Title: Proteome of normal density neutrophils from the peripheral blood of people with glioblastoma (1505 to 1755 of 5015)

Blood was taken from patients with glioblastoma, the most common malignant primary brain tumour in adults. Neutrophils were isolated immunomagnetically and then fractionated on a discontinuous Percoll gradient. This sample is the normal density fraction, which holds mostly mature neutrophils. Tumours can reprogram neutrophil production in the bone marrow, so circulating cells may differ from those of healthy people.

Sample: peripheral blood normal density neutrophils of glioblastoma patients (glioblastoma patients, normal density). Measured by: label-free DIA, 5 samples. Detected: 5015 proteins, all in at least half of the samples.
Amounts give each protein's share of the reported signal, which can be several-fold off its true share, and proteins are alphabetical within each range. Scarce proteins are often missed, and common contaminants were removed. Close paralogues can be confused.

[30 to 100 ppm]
gene,protein
ACADS,"Short-chain specific acyl-CoA dehydrogenase, mitochondrial"
ACO1,Cytoplasmic aconitate hydratase
ACTL6A,Actin-like protein 6A
ACTR1A,Alpha-centractin
AHCTF1,Protein ELYS
ANKFY1,Rabankyrin-5
ANO6,Anoctamin-6
AP1S2,AP-1 complex subunit sigma-2
AP3M1,AP-3 complex subunit mu-1
APOOL,MICOS complex subunit MIC27
ARF6,ADP-ribosylation factor 6
ARHGEF18,Rho guanine nucleotide exchange factor 18
ARPC5L,Actin-related protein 2/3 complex subunit 5-like protein
ARSA,Arylsulfatase A
ASPH,Aspartyl/asparaginyl beta-hydroxylase
ATP1B3,Sodium/potassium-transporting ATPase subunit beta-3
ATP6AP1,V-type proton ATPase subunit S1
BMX,Cytoplasmic tyrosine-protein kinase BMX
BOLA2,BolA-like protein 2
BRD4,Bromodomain-containing protein 4
BUB3,Mitotic checkpoint protein BUB3
BZW1,eIF5-mimic protein 2
C1QBP,"Complement component 1 Q subcomponent-binding protein, mitochondrial"
CAB39L,Calcium-binding protein 39-like
CARHSP1,Calcium-regulated heat-stable protein 1
CASP3,Caspase-3
CASP4,Caspase-4
CBFB,Core-binding factor subunit beta
CD200R1,Cell surface glycoprotein CD200 receptor 1
CD74,HLA class II histocompatibility antigen gamma chain
CDC5L,Cell division cycle 5-like protein
CDK5RAP3,CDK5 regulatory subunit-associated protein 3
CDV3,Protein CDV3 homolog
CHMP2A,Charged multivesicular body protein 2a
CHMP4B,Charged multivesicular body protein 4b
CHUK,Inhibitor of nuclear factor kappa-B kinase subunit alpha
CMPK1,UMP-CMP kinase
CNK3/IPCEF1/IPCEF1,CNK3/IPCEF1 fusion protein
CNPY2,Protein canopy homolog 2
COASY,Bifunctional coenzyme A synthase
COPS4,COP9 signalosome complex subunit 4
CORO1B,Coronin-1B
COX6C,Cytochrome c oxidase subunit 6C
CPT2,"Carnitine O-palmitoyltransferase 2, mitochondrial"
CRYBG1,Beta/gamma crystallin domain-containing protein 1
CTPS2,CTP synthase 2
CUX1,Homeobox protein cut-like 1
CXorf38,Uncharacterized protein CXorf38
CYBC1,Cytochrome b-245 chaperone 1
CZIB,CXXC motif containing zinc binding protein
DAZAP1,DAZ-associated protein 1
DDX19B,ATP-dependent RNA helicase DDX19B
DDX42,ATP-dependent RNA helicase DDX42
DECR1,"2,4-dienoyl-CoA reductase [(3E)-enoyl-CoA-producing], mitochondrial"
DERA,Deoxyribose-phosphate aldolase
DHCR7,7-dehydrocholesterol reductase
DNAJB1,DnaJ homolog subfamily B member 1
DPM1,Dolichol-phosphate mannosyltransferase subunit 1
DRG1,Developmentally-regulated GTP-binding protein 1
DTNBP1,Dysbindin
EEFSEC,Selenocysteine-specific elongation factor
EIF1AX,"Eukaryotic translation initiation factor 1A, X-chromosomal"
EIF4E,Eukaryotic translation initiation factor 4E
ELOB,Elongin-B
ELOC,Elongin-C
EPB41,Protein 4.1
EPS15,Epidermal growth factor receptor substrate 15
EXOC3,Exocyst complex component 3
EXOC4,Exocyst complex component 4
EXOC5,Exocyst complex component 5
FBP1,"Fructose-1,6-bisphosphatase 1"
FCGR2A,Low affinity immunoglobulin gamma Fc region receptor II-a
FGD4,"FYVE, RhoGEF and PH domain-containing protein 4"
FGL2,Fibroleukin
FUCA1,Tissue alpha-L-fucosidase
GALNT1,Polypeptide N-acetylgalactosaminyltransferase 1
GAR1,H/ACA ribonucleoprotein complex subunit 1
GATD3,"Glutamine amidotransferase-like class 1 domain-containing protein 3, mitochondrial"
GBA1,Lysosomal acid glucosylceramidase
GET3,ATPase GET3
GLA,Alpha-galactosidase A
GLB1,Beta-galactosidase
GM2A,Ganglioside GM2 activator
GMPPA,Mannose-1-phosphate guanylyltransferase regulatory subunit alpha
GPCPD1,Glycerophosphocholine phosphodiesterase GPCPD1
GPS1,COP9 signalosome complex subunit 1
GSDMD,Gasdermin-D
HADH,"Hydroxyacyl-coenzyme A dehydrogenase, mitochondrial"
HMGA1,High mobility group protein HMG-I/HMG-Y
HS1BP3,HCLS1-binding protein 3
HSPA4L,Heat shock 70 kDa protein 4L
HVCN1,Voltage-gated hydrogen channel 1
IFI35,Interferon-induced 35 kDa protein
IPO7,Importin-7
IST1,IST1 homolog
ITPR2,"Inositol 1,4,5-trisphosphate-gated calcium channel ITPR2"
ITSN2,Intersectin-2
JAK1,Tyrosine-protein kinase JAK1
KIF13A,Kinesin-like protein KIF13A
KIF21B,Kinesin-like protein KIF21B
KLC1,Kinesin light chain 1
KLC4,Kinesin light chain 4
LAMTOR1,Ragulator complex protein LAMTOR1
LAMTOR2,Ragulator complex protein LAMTOR2
LAMTOR3,Ragulator complex protein LAMTOR3
LANCL1,Glutathione S-transferase LANCL1
LIG3,DNA ligase 3
LILRA6,Leukocyte immunoglobulin-like receptor subfamily A member 6
LRBA,Lipopolysaccharide-responsive and beige-like anchor protein
LRCH4,Leucine-rich repeat and calponin homology domain-containing protein 4
LRRFIP2,Leucine-rich repeat flightless-interacting protein 2
LSM4,U6 snRNA-associated Sm-like protein LSm4
LSM6,U6 snRNA-associated Sm-like protein LSm6
LY75,Lymphocyte antigen 75
LYST,Lysosomal-trafficking regulator
MAP4K4,Mitogen-activated protein kinase kinase kinase kinase 4
MAPKAPK3,MAP kinase-activated protein kinase 3
MCM5,DNA replication licensing factor MCM5
MCU,"Calcium uniporter protein, mitochondrial"
MGLL,Monoglyceride lipase
MGST2,Microsomal glutathione S-transferase 2
MOB4,MOB-like protein phocein
MTMR10,Myotubularin-related protein 10
MTMR3,"Phosphatidylinositol-3,5-bisphosphate 3-phosphatase MTMR3"
MX2,Interferon-induced GTP-binding protein Mx2
NAA15,"N-alpha-acetyltransferase 15, NatA auxiliary subunit"
NAP1L1,Nucleosome assembly protein 1-like 1
NAP1L4,Nucleosome assembly protein 1-like 4
NCK1,SH2/SH3 adapter protein NCK1
NDUFA9,"NADH dehydrogenase [ubiquinone] 1 alpha subcomplex subunit 9, mitochondrial"
NEDD4,E3 ubiquitin-protein ligase NEDD4
NHLRC2,NHL repeat-containing protein 2
NIT1,Deaminated glutathione amidase
NOMO2,BOS complex subunit NOMO2
NRM,Nurim
NUDT16,U8 snoRNA-decapping enzyme
NUDT3,Diphosphoinositol polyphosphate phosphohydrolase 1
NUP160,Nuclear pore complex protein Nup160
NUP50,Nuclear pore complex protein Nup50
NUP54,Nucleoporin p54
NUP85,Nuclear pore complex protein Nup85
OPLAH,5-oxoprolinase
OSBP,Oxysterol-binding protein 1
PAFAH1B3,Platelet-activating factor acetylhydrolase IB subunit alpha1
PAPSS1,Bifunctional 3'-phosphoadenosine 5'-phosphosulfate synthase 1
PARP1,Poly [ADP-ribose] polymerase 1
PCNA,Proliferating cell nuclear antigen
PCYT1A,Choline-phosphate cytidylyltransferase A
PDHB,"Pyruvate dehydrogenase E1 component subunit beta, mitochondrial"
PDIA5,Protein disulfide-isomerase A5
PEF1,Peflin
PGM2L1,"Glucose 1,6-bisphosphate synthase"
PLEKHA2,Pleckstrin homology domain-containing family A member 2
PLP2,Proteolipid protein 2
PLPBP,Pyridoxal phosphate homeostasis protein
PMM2,Phosphomannomutase 2
PPP2R1B,Serine/threonine-protein phosphatase 2A 65 kDa regulatory subunit A beta isoform
PPP4C,Serine/threonine-protein phosphatase 4 catalytic subunit
PREB,Guanine nucleotide-exchange factor SEC12
PRPF6,Pre-mRNA-processing factor 6
PRPS2,Ribose-phosphate pyrophosphokinase 2
PRPSAP1,Phosphoribosyl pyrophosphate synthase-associated protein 1
PSMD8,26S proteasome non-ATPase regulatory subunit 8
PTPN7,Tyrosine-protein phosphatase non-receptor type 7
PUF60,Poly(U)-binding-splicing factor PUF60
RAB13,Ras-related protein Rab-13
RAB19,Ras-related protein Rab-19
RAB3GAP1,Rab3 GTPase-activating protein catalytic subunit
RAB3GAP2,Rab3 GTPase-activating protein non-catalytic subunit
RAB43,Ras-related protein Rab-43
RABL6,Rab-like protein 6
RALGAPA2,Ral GTPase-activating protein subunit alpha-2
RALGAPB,Ral GTPase-activating protein subunit beta
RECQL,ATP-dependent DNA helicase Q1
RENBP,N-acylglucosamine 2-epimerase
RNPS1,RNA-binding protein with serine-rich domain 1
RPL14,Large ribosomal subunit protein eL14
RPL15,Large ribosomal subunit protein eL15
RPL17,Large ribosomal subunit protein uL22
RPL18A,Large ribosomal subunit protein eL20
RPL23,Large ribosomal subunit protein uL14
RPL30,Large ribosomal subunit protein eL30
RPL35,Large ribosomal subunit protein uL29
RPL36,Large ribosomal subunit protein eL36
RPL8,Large ribosomal subunit protein uL2
RPL9,Large ribosomal subunit protein uL6
RPRD1B,Regulation of nuclear pre-mRNA domain-containing protein 1B
RPS10,Small ribosomal subunit protein eS10
RPS12,Small ribosomal subunit protein eS12
RPS17,Small ribosomal subunit protein eS17
RPS23,Small ribosomal subunit protein uS12
RPS5,Small ribosomal subunit protein uS7
RRBP1,Ribosome-binding protein 1
RRM1,Ribonucleoside-diphosphate reductase large subunit
SAMM50,Sorting and assembly machinery component 50 homolog
SCAMP2,Secretory carrier-associated membrane protein 2
SEC24C,Protein transport protein Sec24C
SELENOT,Thioredoxin reductase-like selenoprotein T
SEMA4A,Semaphorin-4A
SEPSECS,O-phosphoseryl-tRNA(Sec) selenium transferase
SEPTIN2,Septin-2
SERPINB9,Serpin B9
SH3GLB1,Endophilin-B1
SIGLEC5,Sialic acid-binding Ig-like lectin 5
SKIC3,Superkiller complex protein 3
SLC25A20,Mitochondrial carnitine/acylcarnitine carrier protein
SMARCA2,SWI/SNF-related matrix-associated actin-dependent regulator of chromatin subfamily A member 2
SMARCD2,SWI/SNF-related matrix-associated actin-dependent regulator of chromatin subfamily D member 2
SMDT1,"Essential MCU regulator, mitochondrial"
SMS,Spermine synthase
SNRPD1,Small nuclear ribonucleoprotein Sm D1
SNRPF,Small nuclear ribonucleoprotein F
SNU13,NHP2-like protein 1
SNX5,Sorting nexin-5
SORD,Sorbitol dehydrogenase
SPG21,Maspardin
SRP54,Signal recognition particle subunit SRP54
SRPRB,Signal recognition particle receptor subunit beta
SSR1,Translocon-associated protein subunit alpha
SSR4,Translocon-associated protein subunit delta
SUPT6H,Transcription elongation factor SPT6
TANGO2,Transport and Golgi organization protein 2 homolog
TBC1D1,TBC1 domain family member 1
TBC1D2B,TBC1 domain family member 2B
TBC1D5,TBC1 domain family member 5
TGFB1,Transforming growth factor beta-1 proprotein
TGOLN2,Trans-Golgi network integral membrane protein 2
TLR8,Toll-like receptor 8
TMED7,Transmembrane emp24 domain-containing protein 7
TNFAIP2,Tumor necrosis factor alpha-induced protein 2
TNFAIP8L2,Tumor necrosis factor alpha-induced protein 8-like protein 2
TRA2B,Transformer-2 protein homolog beta
TRAPPC11,Trafficking protein particle complex subunit 11
TRIP12,E3 ubiquitin-protein ligase TRIP12
TRRAP,Transformation/transcription domain-associated protein
TSPAN14,Tetraspanin-14
TXNDC17,Thioredoxin domain-containing protein 17
UBA3,NEDD8-activating enzyme E1 catalytic subunit
UBASH3B,Ubiquitin-associated and SH3 domain-containing protein B
UPP1,Uridine phosphorylase 1
UQCRFS1,"Cytochrome b-c1 complex subunit Rieske, mitochondrial"
USP39,Ubiquitin carboxyl-terminal hydrolase 39
USP47,Ubiquitin carboxyl-terminal hydrolase 47
VAC14,Protein VAC14 homolog
VPS33B,Vacuolar protein sorting-associated protein 33B
VPS41,Vacuolar protein sorting-associated protein 41 homolog
VPS52,Vacuolar protein sorting-associated protein 52 homolog
VSIR,V-type immunoglobulin domain-containing suppressor of T-cell activation
VTA1,Vacuolar protein sorting-associated protein VTA1 homolog
WDR5,WD repeat-containing protein 5
XRN2,5'-3' exoribonuclease 2